**RAMP2 (Receptor activity modifying protein 2) in Sus scrofa**

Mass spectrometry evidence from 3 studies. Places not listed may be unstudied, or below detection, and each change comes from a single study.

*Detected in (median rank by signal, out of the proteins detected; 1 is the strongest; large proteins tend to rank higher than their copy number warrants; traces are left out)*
lung  #720 of 4600 (1 study)
lung  #2600 of 6100 (1 study)
lung lower lobe  #1900 of 3200 (1 study)